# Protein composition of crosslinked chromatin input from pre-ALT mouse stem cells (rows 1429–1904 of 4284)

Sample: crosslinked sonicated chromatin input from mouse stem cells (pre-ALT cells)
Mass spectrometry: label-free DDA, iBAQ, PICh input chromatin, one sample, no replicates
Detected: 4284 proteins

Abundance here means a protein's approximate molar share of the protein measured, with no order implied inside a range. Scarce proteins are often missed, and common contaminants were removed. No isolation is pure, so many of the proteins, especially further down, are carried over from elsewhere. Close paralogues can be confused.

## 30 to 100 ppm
Acaca
Adk
Ahcyl1
Armc1
Atp6v1h
Bnip3
Capza2
Cdk7
Clpx
Cops7b
Ctnnb1
Ctnnd1
Cul3
Ddx47
Dnajc21
Ech1
Epb41l2
Fbxo15
Fmr1
Frg1
Fth1
Ftsj3
Gins1
Gnai2/Gnai1
Grwd1
Gsto1
H1-0
Heatr1
Hmbs
Hpf1
Ina
Ipo9
Lamc1
Map4
Mesd
Mrpl23
Mrpl43
Mrpl9
Mrps34
Nup107
Nup153
Nvl
Pafah1b1
Patz1
Pdk3
Phlda2
Pold2
Poldip3
Rab8a/Rab8b
Rabggtb
Rbmxl2
Sart1
Sart3
Sfr1
Sin3a
Slc16a1
Ssr4
Stx12
Timm13
Txndc17
Ube2r2
Vma12
Wdr5
Wdtc1
Ythdf1

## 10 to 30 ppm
Abi1/Abi2
Acaa2
Acadsb
Acot7
Acsf2
Acyp1
Add1
Ado
Afg3l2
Agps
Aip
Ak4
Alg13
Alpl
Amt
Anp32e
Anxa1
Ap1m1
Ap3b1
Aqr
Arf5
Arhgef2
Arih1
Arl3
Arnt
Arpc1a
Asf1a
Asl
Asrgl1
Atad1
Atl2
Atp5mg
Atp6v1d
Baz2a
Bccip
Blvrb
Bub1b
Cbr3
Cbr4
Cc2d1b
Ccar1
Ccs
Cdc16
Cdc27
Cdc42
Cdc5l
Cdk2
Cenpa
Chek1
Cherp
Chordc1
Ciapin1
Ckap2
Ckap4
Clpb
Cnot2
Commd1
Copg2
Cpsf2
Creld2
Crnkl1
Csnk1a1
Csnk2a2
Ctbp1
Cuedc2
Cul1
Cul5
Cyb5b
Cyfip1
Cyp51a1
Cyrib
Czib
Dbt
Dctn6
Ddx20
Ddx27
Ddx6
Dek
Dhx29
Dhx30
Diaph1
Dnajb1
Dnm1l
Dph5
Eci1
Eif1b/Eif1
Eif2b3
Eif2b4
Eipr1
Eloc
Elp3
Emg1
Eml4
Enoph1
Epha2
Eps15l1
Esrp1
Exoc4
Exosc7
Exosc9
F11r
Fabp5
Fads1
Far1
Fblim1
Fhl1
Fis1
Fiz1
Fkbp5
Fntb
Fpgs
FPPCON_ENSBTAP00000024146
FPPCON_ENSBTAP00000024466
FPPCON_ENSBTAP00000034412
Gab1
Gabpa
Galm
Gcat
Gdi1
Gemin2
Get4
Gfm1
Gfm2
Gfpt2
Gga2
Ggct
Git1
Glg1
Gmppa
Gmppb
Gnl1
Gpd1l
Gsk3b
Gtf2b
Gtf2e1
Gtf2f1
Gtf2i
Gtpbp1
Hagh
Heatr3
Hgs
Hibadh
Hmgcl
Hmox1
Hmox2
Hs1bp3
Huwe1
Iars2
Ilkap
Imp4
Ipo11
Isoc1
Kat7
Kif22
Kpna6
Krt18
Krt8
Ktn1
Lamb1
Lamp1
Lcmt1
Lrrc40
Lrrc47
Lta4h
M6pr
Macf1
Maged1
Maoa
Map1b
Map2k1
Marchf5
Meaf6
Med22
Med6
Mki67
Morc3
Morf4l2
Mre11
Mrpl11
Mrpl13
Mrpl14
Mrpl48
Mrpl49
Mrpl55
Mrps22
Mrps27
Msi2
Mtdh
Mtf2
Mtrex
Myadm
Mycn
Myo1c
Nans
Napa
Ncaph
Nckap1
Ndufa10
Ndufa9
Ndufaf3
Necap1
Nedd8
Nelfe
Nemf
Nipsnap3b
Nme4
Nol11
Nosip
Nqo2
Nudcd1
Nudcd3
Nup160
Nup35
Nup88
Nusap1
Otud4
Paf1
Paip1
Paox
Pcgf6
Pcid2
Pdcd11
Pdcd4
Pdcd6
Pdrg1
Pdxdc1
Pecam1
Pex14
Pgrmc2
Phpt1
Picalm
Pih1d1
Pin1
Pip4k2b
Plcg2
Plec
Plekhf2
Plk1
Pmvk
Pnn
Pnpt1
Polr1d
Polr2g
Polr2h
Pop1
Ppil3
Ppil4
Ppm1b
Ppp2r5d
Ppp4r3a
Ppp6c
Ppp6r3
Prc1
Prmt3
Psmc3ip
Psme4
Psmg2
Psrc1
Ptk7
Ptpa
Pum3
Pycard
Q80WR5 UPF0688 protein C1orf174 homolog
Q80X32 UPF0461 protein C5orf24 homolog
Qki
Rab1b
Rab4a
Rala
Ramac
Ranbp10
Ranbp2
Ranbp3
Rbbp5
Rbm10
Rbm22
Rbm26
Rbm7
Recql5
Rex1bd
Rif1
Riok2
Rnf138
Rnf181
Rnmt
Rpf2
Rpl7l1
Rps19bp1
Rrbp1
Rrp1
Rrp12
Rsrc2
Safb
Samhd1
Scamp3
Scd2/Scd3/Scd1
Scpep1
Sec23b
Sec24c
Sephs1
Serpinh1
Sfxn1
Sh3glb1
Sirt1
Ska3
Skp1
Slc16a3
Slc25a20
Slc7a5
Smap
Smap1
Smarcad1
Smarcb1
Smc1a
Smpd4
Smu1
Smyd5
Snap23
Snx18
Snx27
Snx6
Sord
Sox2
Sp1
Spag5
Spin1
Spr
Sra1
Srp54
Srpk2
Srsf10
Srsf11
Ss18
Stat3
Stmn2
Stt3b
Stub1
Stx8
Sugt1
Supt6h
Suz12
Taco1
Taf12
Taf15
Tbc1d15
Tfam
Thbs1
Thg1l
Thumpd1
Thyn1
Tiprl
Tln1
Tmem33
Tmx3
Tns3
Tox4
Tpm1
Tpp2
Trappc3
Trip10
Trip12
Trmt1
Trmt2a
Tsg101
Tsr1
Ttc1
Ttc4
Ttll12
Tubg1/Tubg2
Tut4
Txlng
Txnl4a
Tyms
Uap1l1
Uba6
Ube2e1/Ube2e2/Ube2e3
Ube3a
Ube4b
Ubqln1
Ubqln2
Ubtf
Ufc1
Ufd1
Ugdh
Usf2
Usp1
Usp28
Utp11
Utp4
Vac14
Vamp8
Vma22
Vps28
Vti1b
Wars1
Wasl
Wbp11
Wdhd1
Wdr3
Wdr36
Wdr55
Wdr82
Wnk1
Wrnip1
Wtap
Xpot
Xrcc1
Ythdf2
Yy1
Zc3h15
Zfp979
Znf622